Protein composition of decellularized pig artery matrix (1 to 485 of 2426)

Pig arterial tissue was stripped of cells by a combination of chemical (detergent), mechanical and enzymatic treatments. The goal was a decellularized extracellular matrix (dECM) that can be made into inks for 3D bioprinting. The matrix left behind should keep the collagens, elastic-fibre and basement-membrane proteins of the vessel wall.

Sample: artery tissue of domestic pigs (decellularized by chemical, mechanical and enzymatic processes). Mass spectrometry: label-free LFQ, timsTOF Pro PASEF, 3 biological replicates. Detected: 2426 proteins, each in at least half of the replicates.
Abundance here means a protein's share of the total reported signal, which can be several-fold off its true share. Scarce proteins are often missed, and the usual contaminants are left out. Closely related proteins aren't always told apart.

ACTA2 (Uncharacterized protein): 5.9%; COL1A1 (Uncharacterized protein): 3.1%; ACTB (Actin, cytoplasmic 1): 2.1%; PGAM1 (Phosphoglycerate mutase): 2.1%; FBLN5 (Fibulin-5): 1.3%; TUBA1A (Tubulin alpha chain): 1.1%; HSP90B1 (Endoplasmin): 0.95%; A0A5G2QGK1 (Tubulin beta chain): 0.76%; COL6A2 (Collagen type VI alpha 2 chain): 0.71%; A0A4X1T5G0 (Albumin): 0.7%; FLNA (Filamin-A isoform 1): 0.67%; VIM (Vimentin): 0.64%; LOC110261482 (Histone H2A): 0.64%.
A0A5G2R6T7 (F-actin cross-linking protein): 0.63%; CNN1 (Calponin-1): 0.62%; COL1A2 (Fibrillar collagen NC1 domain-containing protein): 0.62%; TAGLN (Transgelin): 0.59%; ACTC1 (Uncharacterized protein): 0.56%; A0A480QL86 (Myosin-9): 0.54%; HBB (Hemoglobin subunit beta): 0.53%; TNXB (Tenascin XB): 0.51%; COL4A2 (Collagen IV NC1 domain-containing protein): 0.51%; GAPDH (Glyceraldehyde-3-phosphate dehydrogenase): 0.49%; A0A480PTG0 (Myosin-11 isoform SM1B): 0.48%; COL6A1 (Uncharacterized protein): 0.46%; COL6A3 (Uncharacterized protein): 0.45%.
A0A286ZRU9 (Collagen-binding protein): 0.44%; RUVBL2 (RuvB-like helicase): 0.44%; FN1 (Fibronectin): 0.43%; A0A286ZHV7 (Basement membrane-specific heparan sulfate proteoglycan core protein isoform b): 0.43%; LGALS1 (Galectin-1): 0.41%; A0A480IV48 (Myosin-10): 0.41%; YWHAE (14_3_3 domain-containing protein): 0.39%; MFAP4 (Fibrinogen C-terminal domain-containing protein): 0.39%; TUBB (Tubulin beta chain): 0.38%; PFN1 (Profilin): 0.36%; ANXA5 (Annexin): 0.35%; ENO1 (2-phospho-D-glycerate hydro-lyase): 0.35%; P01846 (Ig lambda chain C region): 0.34%.
FMOD (Fibromodulin): 0.33%; A0A4X1WD74 (EGF-containing fibulin-like extracellular matrix protein 1): 0.33%; ATP5B (ATP synthase subunit beta): 0.33%; P62802 (Histone H4): 0.33%; COL14A1 (Collagen alpha-1(XIV) chain isoform X2): 0.32%; PKM (Pyruvate kinase): 0.31%; EHD2 (Uncharacterized protein): 0.31%; LAMC1 (Uncharacterized protein): 0.31%; VCL (Vinculin): 0.3%; A0A286ZSM7 (Actin-depolymerizing factor): 0.3%; PRDX3 (Thioredoxin domain-containing protein): 0.3%; ELN (Elastin): 0.3%; ATP5F1A (ATP synthase F(1) complex subunit alpha, mitochondrial): 0.29%.
H1-3 (Histone H2B): 0.29%; ANXA2 (Annexin A2): 0.29%; BGN (Biglycan): 0.28%; TGM2 (Transglutaminase 2): 0.28%; FBN1 (Fibrillin-1): 0.27%; A0A5G2QEJ2 (Collagen IV NC1 domain-containing protein): 0.26%; COL3A1 (Uncharacterized protein): 0.26%; MSN (Moesin): 0.26%; A0A4X1W4W4 (Ig-like domain-containing protein): 0.25%; EEF1A1 (Elongation factor 1-alpha): 0.25%; MYLK (Myosin light chain kinase, smooth muscle): 0.25%; TF (Serotransferrin): 0.25%; YWHAZ (14_3_3 domain-containing protein): 0.25%.
A0A480HR23 (Myosin-11): 0.24%; PDLIM7 (Uncharacterized protein): 0.24%; FBLIM1 (Uncharacterized protein): 0.23%; CFL1 (Cofilin-1): 0.23%; LTBP4 (Latent-transforming growth factor beta-binding protein 4 isoform c): 0.23%; GNA11 (Guanine nucleotide-binding protein subunit alpha-11): 0.23%; CSRP1 (Uncharacterized protein): 0.22%; LMNA (Prelamin-A/C): 0.22%; HNRNPA2B1 (Heterogeneous nuclear ribonucleoproteins A2/B1): 0.22%; ANXA6 (Annexin): 0.22%; LOC100520329 (Amine oxidase): 0.22%; LUM (Lumican): 0.22%; A0A287A123 (LIM zinc-binding domain-containing protein): 0.22%.
MYL9 (Myosin regulatory light polypeptide 9): 0.22%; RTN4 (Reticulon): 0.21%; IGHG (IgG heavy chain): 0.21%; A0A4X1VNU4 (Myosin motor domain-containing protein): 0.2%; UBA52/UBC (Ubiquitin-ribosomal protein eL40 fusion protein): 0.2%; FERMT2 (PH domain-containing protein): 0.2%; HBA (Hemoglobin subunit alpha): 0.2%; CYB5R3 (NADH-cytochrome b5 reductase 3): 0.19%; PRPF8 (MPN domain-containing protein): 0.19%; TPI1 (Triosephosphate isomerase): 0.19%; MDH2 (Malate dehydrogenase, mitochondrial): 0.19%; HSPA9 (75 kDa glucose-regulated protein): 0.19%; LPP (Uncharacterized protein): 0.19%.
TPM2 (Uncharacterized protein): 0.19%; CLTC (Clathrin heavy chain): 0.19%; YBX1 (CSD_1 domain-containing protein): 0.18%; TLN1 (Talin-1): 0.18%; ALB (Albumin): 0.18%; GDI2 (Rab GDP dissociation inhibitor beta): 0.18%; RPN1 (Dolichyl-diphosphooligosaccharide--protein glycosyltransferase subunit 1): 0.18%; CAP1 (Adenylyl cyclase-associated protein): 0.18%; HNRNPK (Heterogeneous nuclear ribonucleoprotein K): 0.17%; EEF2 (Tr-type G domain-containing protein): 0.17%; NID2 (Uncharacterized protein): 0.17%; HSPA5 (78 kDa glucose-regulated protein): 0.17%; A0A0B8RVW2 (Golgi apparatus protein 1): 0.17%.
A0A480XUB0 (Laminin subunit alpha-5): 0.17%; TPM3 (Tropomyosin 3): 0.17%; PPIA (Peptidyl-prolyl cis-trans isomerase A): 0.17%; CA (Caveolae-associated protein 1): 0.17%; HSPA8 (Uncharacterized protein): 0.16%; LOX (Protein-lysine 6-oxidase): 0.16%; HSPB1 (Heat shock protein beta-1): 0.15%; PGM5 (Phosphoglucomutase-like protein 5): 0.15%; fhl1C (Four and a half LIM domains 1 protein, isoform C): 0.15%; MB (Myoglobin): 0.15%, found in 2 of 3; ZYX (Zyxin): 0.15%; YWHAH (14_3_3 domain-containing protein): 0.14%; FKBP11 (Peptidylprolyl isomerase): 0.14%.
CLIC1 (Chloride intracellular channel protein): 0.14%; LOXL1 (Lysyl oxidase homolog): 0.14%; GLS (Glutaminase): 0.14%; LDHA (L-lactate dehydrogenase): 0.14%; COL12A1 (Uncharacterized protein): 0.14%; MYL6 (Myosin light polypeptide 6): 0.14%; ENO3 (Beta-enolase): 0.14%; PPP1CB (Serine/threonine-protein phosphatase PP1-beta catalytic subunit): 0.14%; SORBS2 (Sorbin and SH3 domain-containing protein 2): 0.13%; RPS23 (Small ribosomal subunit protein uS12): 0.13%; FLNC (Filamin-C isoform X4): 0.13%; A0A4X1TNP4 (EMILIN-1): 0.13%; CAV1 (Caveolin-1): 0.13%.
GOT2 (Aspartate aminotransferase, mitochondrial): 0.13%; ABHD14B (AB hydrolase-1 domain-containing protein): 0.13%; LDHB (L-lactate dehydrogenase B chain): 0.13%; A0A480K2C3 (Filamin-A isoform 2): 0.13%; PGK1 (Phosphoglycerate kinase 1): 0.13%; KANK2 (ANK_REP_REGION domain-containing protein): 0.13%; HNRNPA3 (Heterogeneous nuclear ribonucleoprotein A3 isoform a): 0.12%; PI15 (Uncharacterized protein): 0.12%; NDUFS1 (NADH-ubiquinone oxidoreductase 75 kDa subunit, mitochondrial): 0.12%; LMCD1 (LIM and cysteine-rich domains protein 1): 0.12%; SLC25A4 (Uncharacterized protein): 0.12%; SMCHD1 (SMC hinge domain-containing protein): 0.12%; COL6A6 (Uncharacterized protein): 0.12%.
CYRIB (DUF1394 domain-containing protein): 0.12%; ARHGDIA (Rho GDP dissociation inhibitor alpha): 0.12%; A0A480J705 (Myosin-11): 0.12%; OPA1 (Dynamin-like 120 kDa protein, form S1): 0.12%; A0A5G2QMY3 (Tensin-1 isoform X15): 0.12%; ECHS1 (Uncharacterized protein): 0.11%; EIF4A2 (RNA helicase): 0.11%; VAPA (Vesicle-associated membrane protein-associated protein A): 0.11%; HSPA1B/HSPA1A (Heat shock 70 kDa protein 1B): 0.11%; PRELP (Prolargin): 0.11%; MYL1 (Uncharacterized protein): 0.11%, found in 2 of 3; OGN (Mimecan): 0.11%; HNRNPA1 (Helix-destabilizing protein): 0.11%.
IGHM (IgM heavy chain constant region): 0.11%; P4HB (Protein disulfide-isomerase): 0.11%; LTA4H (Leukotriene A(4) hydrolase): 0.11%; ALDOC (Fructose-bisphosphate aldolase): 0.11%; A0A480HSL5 (Collagen alpha-3(VI) chain): 0.11%; A0A4X1TJ14 (Latent-transforming growth factor beta-binding protein 2): 0.11%; SORBS3 (Vinexin): 0.11%; HSP90AA1 (Heat shock protein HSP 90-alpha): 0.1%; HNRNPU (Uncharacterized protein): 0.1%; DSTN (Destrin): 0.1%; PDIA3 (Protein disulfide-isomerase): 0.1%; ILK (Integrin-linked protein kinase): 0.1%; HAPLN1 (Hyaluronan and proteoglycan link protein 1): 0.1%.
MDH1 (Malate dehydrogenase, cytoplasmic): 0.1%; DDOST (Dolichyl-diphosphooligosaccharide--protein glycosyltransferase 48 kDa subunit): 0.1%; A0A481BNH8 (Tetratricopeptide repeat protein 28): 0.099%; HMCN1 (Hemicentin-1): 0.099%; COL5A2 (Uncharacterized protein): 0.098%; RPSA (Small ribosomal subunit protein uS2): 0.098%; GDI1 (Rab GDP dissociation inhibitor): 0.098%; CD55 (Uncharacterized protein): 0.098%; DPT (Dermatopontin): 0.098%; RNPEP (Leuk-A4-hydro_C domain-containing protein): 0.097%; A0A480F3X3 (Laminin subunit beta-1): 0.097%; AKR1A1 (Aldo-keto reductase family 1 member A1): 0.096%; DES (Desmin): 0.096%.
FGB (Fibrinogen beta chain): 0.095%; TKT (Transket_pyr domain-containing protein): 0.095%; Rps4 (Ribosomal protein S4): 0.094%; NQO2 (Flavodoxin_2 domain-containing protein): 0.094%; ILF2 (Interleukin enhancer-binding factor 2): 0.094%; GNAI2 (Guanine nucleotide-binding protein G(i) subunit alpha-2): 0.093%; WDR1 (WD repeat-containing protein 1): 0.093%; ACTR3 (Uncharacterized protein): 0.093%; GNB1 (WD_REPEATS_REGION domain-containing protein): 0.093%; TBCB (Cytoskeleton-associated protein 1): 0.093%; NME2 (Nucleoside diphosphate kinase B): 0.092%; A0A4X1VKL9 (AHNAK nucleoprotein): 0.092%; PPP4C (Serine/threonine-protein phosphatase): 0.091%.
RPLP0 (Large ribosomal subunit protein uL10): 0.09%; HSPH1 (Heat shock 110 kDa protein): 0.09%; H2BC11 (Histone H2B): 0.09%; IQGAP1 (Ras GTPase-activating-like protein IQGAP1): 0.088%; ARMC10 (Arm_2 domain-containing protein): 0.088%; A0A481CHK3 (Alpha-actinin-4 isoform 1): 0.088%; UBP1 (Uncharacterized protein): 0.088%; NIBAN1 (Protein Niban): 0.087%; A0A4X1T456 (Procollagen-lysine,2-oxoglutarate 5-dioxygenase 2 isoform 1): 0.087%; LMOD1 (Leiomodin-1): 0.086%; TWF1 (Uncharacterized protein): 0.086%; TGFB1I1 (Uncharacterized protein): 0.086%; TBL1XR1 (WD_REPEATS_REGION domain-containing protein): 0.086%.
GLUD1 (Glutamate dehydrogenase 1, mitochondrial): 0.086%; COPE (Coatomer subunit epsilon): 0.086%; MYH14 (Myosin-14 isoform 2): 0.085%; XRCC4 (Uncharacterized protein): 0.084%; A2M (Uncharacterized protein): 0.084%; SPTBN1 (Spectrin beta chain): 0.084%; CAPN2 (Calcium-activated neutral proteinase 2): 0.084%; COL4A6 (Collagen IV NC1 domain-containing protein): 0.083%; DPYSL2 (Dihydropyrimidinase-related protein 2): 0.083%; TMEM43 (Uncharacterized protein): 0.083%; PYGB (Alpha-1,4 glucan phosphorylase): 0.083%; RRAS (Uncharacterized protein): 0.083%; CP (Ceruloplasmin): 0.082%.
MFAP2 (ShKT domain-containing protein): 0.082%; ITGB1 (Integrin beta-1): 0.081%; AK2 (Nucleoside-diphosphate kinase): 0.081%; SSR4 (Signal sequence receptor subunit delta): 0.08%; EIF5A (Eukaryotic translation initiation factor 5A): 0.079%; A0A480TGV0 (Tubulin beta chain): 0.078%; NID1 (Uncharacterized protein): 0.078%; COL5A1 (Fibrillar collagen NC1 domain-containing protein): 0.077%; UQCRC1 (Uncharacterized protein): 0.077%; TMED10 (GOLD domain-containing protein): 0.076%; VDAC2 (Non-selective voltage-gated ion channel VDAC2): 0.076%; RPN2 (Dolichyl-diphosphooligosaccharide--protein glycosyltransferase subunit 2): 0.076%; CALD1 (Caldesmon isoform X1): 0.076%.
ASPN (Asporin): 0.076%; UBA1 (Ubiquitin-activating enzyme E1): 0.076%; FGG (Fibrinogen C-terminal domain-containing protein): 0.075%; CLIC4 (Chloride intracellular channel protein): 0.075%; RAB1B (Ras-related protein Rab-1B): 0.075%; YWHAQ (14-3-3 protein theta): 0.074%; HYI (Putative hydroxypyruvate isomerase): 0.074%; PCBP1 (Uncharacterized protein): 0.073%; ANXA4 (Annexin A4): 0.073%; A0A4X1TK99 (Ig-like domain-containing protein): 0.073%; SVIL (HP domain-containing protein): 0.073%; PGD (6-phosphogluconate dehydrogenase, decarboxylating): 0.072%; GSTP1 (Glutathione S-transferase P): 0.071%.
MYO1C (Uncharacterized protein): 0.071%; PHB2 (Prohibitin): 0.071%; SEC23A (Protein transport protein SEC23): 0.071%; ARPC4 (Actin-related protein 2/3 complex subunit 4): 0.07%; CORO1C (Coronin): 0.07%; SEPTIN2 (Septin-2): 0.069%; RPL23 (Large ribosomal subunit protein uL14): 0.069%; SEPTIN7 (Septin-7): 0.069%; PALLD (Palladin isoform X2): 0.069%; ACO2 (Aconitate hydratase, mitochondrial): 0.069%; PPP2CA/PPP2CB (Serine/threonine-protein phosphatase 2A catalytic subunit alpha isoform): 0.069%; A0A480YBA9 (Non-specific serine/threonine protein kinase): 0.068%; RACK1 (Small ribosomal subunit protein RACK1): 0.068%.
PARVA (Uncharacterized protein): 0.068%; STPG4 (Calmodulin): 0.068%; LANCL1 (Uncharacterized protein): 0.067%; ANXA1 (Annexin A1): 0.067%; FGA (Fibrinogen alpha chain): 0.067%; SEC13 (GATOR complex protein SEC13): 0.067%; HSPB6 (Uncharacterized protein): 0.066%; SORBS1 (Uncharacterized protein): 0.066%; ACTR2 (Actin-related protein 2): 0.066%; TARS1 (Threonyl-tRNA synthetase): 0.065%; A0A480IPA8 (Plectin isoform 1a): 0.065%; SYNPO2 (PDZ domain-containing protein): 0.065%; LMNB1 (Uncharacterized protein): 0.064%.
RAB27B (Small monomeric GTPase): 0.064%; SFPQ (Splicing factor, proline-and glutamine-rich isoform X1): 0.064%; SUN2 (SUN domain-containing protein): 0.064%; A0A4X1TN65 (Cytoplasmic dynein 1 heavy chain 1): 0.064%; PDLIM3 (PDZ and LIM domain protein 3): 0.064%; SEPTIN8 (Septin-type G domain-containing protein): 0.064%; RAN (GTP-binding nuclear protein Ran): 0.062%; TPM1 (Tropomyosin alpha-1 chain): 0.062%; PCBP2 (Uncharacterized protein): 0.062%; PTBP1 (Polypyrimidine tract-binding protein 1): 0.062%; DHX9 (RNA helicase): 0.061%; PTGIS (Prostacyclin synthase): 0.061%; FBLN1 (Fibulin-1): 0.061%.
BCAP31 (B-cell receptor-associated protein): 0.061%; HPX (Hemopexin): 0.061%; RPL9 (60S ribosomal protein L9): 0.061%; A0A4X1UJP2 (Fibrillin-2): 0.06%; CKB (Creatine kinase B-type): 0.06%; PPM1B (Protein-serine/threonine phosphatase): 0.059%; ACTA1 (Actin, alpha skeletal muscle): 0.059%; RAB7A (Uncharacterized protein): 0.059%; LOC110258323 (Protein S100): 0.059%, found in 2 of 3; TGFBI (Transforming growth factor-beta-induced protein ig-h3): 0.059%; A0A4X1T373 (NHL repeat-containing protein 2): 0.059%; I3LCA2 (CCT-theta): 0.058%; A0A5G2RA90 (Protein disulfide-isomerase A6): 0.058%.
HNRNPH1 (Uncharacterized protein): 0.058%; A0A4X1U0M2 (Tubulin-specific chaperone D): 0.058%; A0A4X1TIP2 (Serine/threonine-protein phosphatase 2A activator): 0.058%; PFKP_tv1 (ATP-dependent 6-phosphofructokinase): 0.058%; TALDO1 (Transaldolase): 0.058%; PDIA4 (Protein disulfide-isomerase): 0.057%; PRDX6 (Peroxiredoxin-6): 0.057%; PTPRD (Protein-tyrosine-phosphatase): 0.057%; ACTN4 (Alpha-actinin-4 isoform 1): 0.057%; TNPO1 (Importin N-terminal domain-containing protein): 0.057%; APOA1 (Apolipoprotein A-I): 0.057%; RSU1 (Ras suppressor protein 1 isoform 1): 0.056%; EEF1G (Elongation factor 1-gamma): 0.056%.
COL15A1 (Uncharacterized protein): 0.056%; LAMB2 (Uncharacterized protein): 0.056%; ALDOA (Fructose-bisphosphate aldolase): 0.056%; DDX3X (RNA helicase): 0.056%; LOC100157002 (Vesicle-trafficking protein SEC22b): 0.056%; CCT7 (T-complex protein 1 subunit eta): 0.055%; ACTR1A (Alpha-centractin): 0.055%; MYADM (Uncharacterized protein): 0.055%; A0A480WAI5 (Laminin subunit alpha-4 isoform 2): 0.054%; CALR (Calreticulin): 0.054%; A0A287BGW4 (Delta-aminolevulinic acid dehydratase): 0.054%; RHOA (Uncharacterized protein): 0.054%; A0A5G2R9N0 (Hexokinase): 0.054%.
MTAP (S-methyl-5-thioadenosine phosphorylase): 0.054%, found in 2 of 3; VDAC1 (Non-selective voltage-gated ion channel VDAC1): 0.053%; A0A4X1VV11 (Fibronectin type III domain-containing protein 1): 0.053%; RPS3 (Small ribosomal subunit protein uS3): 0.053%; A0A480VHK4 (Tubulin beta chain): 0.053%; CLU (Clusterin): 0.053%; ANXA11 (Annexin): 0.053%; RNH1 (Ribonuclease inhibitor): 0.053%; CAPZA2 (F-actin-capping protein subunit alpha-2): 0.053%; A0A4X1T159 (Heteroous nuclear ribonucleoprotein L): 0.053%; DCTN1 (Dynactin subunit 1): 0.052%; DLD (Dihydrolipoyl dehydrogenase, mitochondrial): 0.052%; AHSG (Alpha-2-HS-glycoprotein): 0.052%.
PRDX2 (Peroxiredoxin-2): 0.052%; ALDH7A1 (Alpha-aminoadipic semialdehyde dehydrogenase): 0.052%; NSFL1C (NSFL1 cofactor p47): 0.051%; SERPINF1 (SERPIN domain-containing protein): 0.051%; PPIB (Peptidyl-prolyl cis-trans isomerase): 0.051%; SDHA (Succinate dehydrogenase [ubiquinone] flavoprotein subunit, mitochondrial): 0.051%; ADCY5 (Adenylate cyclase): 0.051%; SMOC1 (Uncharacterized protein): 0.051%; BDH2 (Uncharacterized protein): 0.051%; A0A4X1SG20 (SERPIN domain-containing protein): 0.051%; CTBP2 (Uncharacterized protein): 0.05%; PARK7 (Maillard deglycase): 0.05%; CNN3 (Calponin): 0.05%.
PDLIM5 (PDZ and LIM domain protein 5 isoform X8): 0.05%; C3 (Complement C3): 0.05%; YWHAB (14_3_3 domain-containing protein): 0.05%; TES (Testin): 0.049%; FABP4 (Fatty acid-binding protein, adipocyte): 0.049%; IARS1 (Isoleucyl-tRNA synthetase): 0.049%; EPB41L2 (Uncharacterized protein): 0.049%; RPS8 (40S ribosomal protein S8): 0.049%; SRSF2 (Serine/arginine-rich splicing factor 2): 0.048%, found in 2 of 3; PRKAR1A (cAMP-dependent protein kinase type I-alpha regulatory subunit): 0.048%; A0A4X1VT57 (A kinase-anchoring proteins AKAP-5 and AKAP-12 calmodulin (CaM)-binding domain-containing protein): 0.048%; A0A4X1UY37 (Complement factor I): 0.048%; MT-CO2 (Cytochrome c oxidase subunit 2): 0.048%.
SUCLG2 (Succinate--CoA ligase [GDP-forming] subunit beta, mitochondrial): 0.048%; TAGLN2 (Transgelin): 0.048%; PPP2R1A (Serine/threonine-protein phosphatase 2A 65 kDa regulatory subunit A alpha isoform): 0.048%; ILF3 (Uncharacterized protein): 0.048%; ARCN1 (Coatomer subunit delta): 0.047%; RAB2A (Uncharacterized protein): 0.047%; ALDH1A1 (Aldedh domain-containing protein): 0.047%; MAOA (Amine oxidase [flavin-containing] A): 0.047%; SNRPE (Small nuclear ribonucleoprotein E): 0.047%; NONO (Non-POU domain-containing octamer-binding protein): 0.047%; UNC45A (UNC45-central domain-containing protein): 0.047%; GYG1 (Uncharacterized protein): 0.047%; OLFML3 (Olfactomedin-like domain-containing protein): 0.046%.
LAP3 (Cytosol aminopeptidase): 0.046%; RPL11 (Large ribosomal subunit protein uL5): 0.046%; A0A4X1VDY5 (60 kDa chaperonin): 0.046%; COPB2 (Coatomer subunit beta): 0.046%; A0A480VRY6 (Synemin isoform A): 0.046%; KHSRP (Uncharacterized protein): 0.046%; P02554 (Tubulin beta chain): 0.045%; FBXW8 (Uncharacterized protein): 0.045%; GPI (Glucose-6-phosphate isomerase): 0.045%; AMBP (Protein AMBP): 0.045%; PPP3CC (Serine/threonine-protein phosphatase): 0.045%; PHLDB1 (PH domain-containing protein): 0.045%; A0A4X1VYY4 (Ig-like domain-containing protein): 0.045%.
PARP1 (Poly [ADP-ribose] polymerase): 0.045%; SERPINA3-2 (Alpha-1-antichymotrypsin 2): 0.045%; RAP1A (Uncharacterized protein): 0.045%; GTF2I (General transcription factor II-I isoform 1): 0.045%; VCP (Transitional endoplasmic reticulum ATPase): 0.045%; PDHB (Pyruvate dehydrogenase E1 component subunit beta): 0.044%; HNRNPD (Uncharacterized protein): 0.044%; ATL3 (GB1/RHD3-type G domain-containing protein): 0.044%; PEBP1 (Uncharacterized protein): 0.044%; ARF4 (Uncharacterized protein): 0.044%; COPB1 (Coatomer subunit beta): 0.044%; ATP2B4 (Calcium-transporting ATPase): 0.043%; SPR (Sepiapterin reductase): 0.043%.
CAMK2G (Calcium/calmodulin-dependent protein kinase): 0.043%; MX1 (Interferon-induced GTP-binding protein Mx1): 0.043%; FAM120A (Constitutive coactivator of PPAR-gamma-like protein 1): 0.043%; NPG5/NPG1/NPG2/… (Protegrin-5): 0.043%; GANAB (Neutral alpha-glucosidase AB): 0.043%; A0A480HTC2 (Interferon-induced GTP-binding protein Mx2): 0.043%; DPYSL3 (Amidohydro-rel domain-containing protein): 0.043%; A0A4X1TX07 (CD99 molecule (Xg blood group)): 0.043%, found in 2 of 3; MAP2K4 (Protein kinase domain-containing protein): 0.042%; PRKAB1 (5-AMP-activated protein kinase subunit beta-1): 0.042%; AP2A1 (AP-2 complex subunit alpha): 0.042%; KCTD12 (Potassium channel tetramerization domain containing 12): 0.042%; POSTN (Uncharacterized protein): 0.042%.
CLEC3B (C-type lectin domain-containing protein): 0.042%; STAT1 (Signal transducer and activator of transcription 1): 0.042%; SRSF7 (Uncharacterized protein): 0.042%; AHCYL1 (S-adenosylhomocysteine hydrolase-like protein 1 isoform a): 0.042%; PLS3 (Uncharacterized protein): 0.041%; CAPG (Macrophage-capping protein isoform 1): 0.041%; ACLY (ATP-citrate synthase): 0.041%; ADH5 (S-(hydroxymethyl)glutathione dehydrogenase): 0.041%; PARD3 (Uncharacterized protein): 0.041%; HDLBP (High density lipoprotein binding protein): 0.041%; SCFD1 (Uncharacterized protein): 0.041%; APOH (Apolipoprotein H): 0.041%; ATP2A2 (Sarcoplasmic/endoplasmic reticulum calcium ATPase 2): 0.04%.
PSMB1 (Proteasome subunit beta): 0.04%; SERBP1 (HABP4_PAI-RBP1 domain-containing protein): 0.04%; EXOC1 (Sec3-PIP2_bind domain-containing protein): 0.04%; PAK2 (Protein kinase domain-containing protein): 0.04%; TOR1AIP1 (Uncharacterized protein): 0.04%; PRDX1 (Peroxiredoxin-1): 0.04%; PRDX4 (Peroxiredoxin-4): 0.04%; MAP1B (Uncharacterized protein): 0.04%; A0A4X1VUG8 (RRM domain-containing protein): 0.04%; A0A480F2Z2 (Integrin alpha-7): 0.04%; ISYNA1 (Inositol-3-phosphate synthase 1): 0.039%; NAGK (GlcNAc kinase): 0.039%; A0A287A472 (Interferon induced protein 44 like): 0.039%.
HNRNPAB (Heterogeneous nuclear ribonucleoprotein A/B isoform b): 0.039%; GNG12 (Guanine nucleotide-binding protein subunit gamma): 0.039%; PDP1 (PPM-type phosphatase domain-containing protein): 0.039%; PSMD14 (26S proteasome regulatory subunit RPN11): 0.039%; GNB2 (WD_REPEATS_REGION domain-containing protein): 0.039%; MTPN (Myotrophin): 0.039%; PSMF1 (Proteasome inhibitor PI31 subunit): 0.039%; HOOK3 (Calponin-homology (CH) domain-containing protein): 0.039%; SLC25A3 (Phosphate carrier protein, mitochondrial isoform b): 0.039%; EFEMP2 (Uncharacterized protein): 0.039%; A0A287BMT4 (Ig-like domain-containing protein): 0.039%; PSMB3 (Proteasome subunit beta): 0.038%; PDLIM1 (Uncharacterized protein): 0.038%.
SAR1A (Small COPII coat GTPase SAR1A): 0.038%; CAND1 (TIP120 domain-containing protein): 0.038%; AGRN (Agrin): 0.038%; UBE2N (UBC core domain-containing protein): 0.038%; DNM1L (Dynamin-1-like protein): 0.038%; PCYOX1 (Prenylcys_lyase domain-containing protein): 0.038%; RAC1 (Uncharacterized protein): 0.038%; AKR1B1 (Aldo-keto reductase family 1 member B1): 0.038%; RPL4 (60S ribosomal protein L4): 0.038%; IDH2 (Isocitrate dehydrogenase [NADP], mitochondrial): 0.038%; XPO1 (Importin N-terminal domain-containing protein): 0.038%; HDGFL3 (PWWP domain-containing protein): 0.037%, found in 2 of 3; PAFAH1B1 (Platelet-activating factor acetylhydrolase IB subunit alpha): 0.037%.
RPL14 (Large ribosomal subunit protein eL14): 0.037%; AHCY (Adenosylhomocysteinase): 0.037%; RAB6A (Uncharacterized protein): 0.037%; CCN3 (Uncharacterized protein): 0.037%; UQCRC2 (Uncharacterized protein): 0.037%; GC (Gc-globulin): 0.037%; PPFIBP1 (Uncharacterized protein): 0.037%; COMT (Catechol O-methyltransferase): 0.037%; NIT2 (CN hydrolase domain-containing protein): 0.037%; KIF5B (Kinesin-like protein): 0.037%; CANX (Uncharacterized protein): 0.037%; VDAC3 (Voltage-dependent anion-selective channel protein 3): 0.037%; SELENBP1 (Uncharacterized protein): 0.037%.
A0A480HNU1 (Collagen alpha-1(XVIII) chain isoform 2 preproprotein): 0.037%; MATR3 (Uncharacterized protein): 0.036%; EHD1 (Uncharacterized protein): 0.036%; TINAGL1 (Tubulointerstitial nephritis antigen-like isoform 1): 0.036%.

Smooth muscle actin, cytoplasmic actin, tubulins and myosins still rank near the top, and histones H2A and H4 are detected. Decellularization of this thick, muscular tissue therefore left substantial cellular and nuclear material. Collagen I, VI and IV chains, fibulin-5, tenascin-X, fibronectin and perlecan represent the retained matrix.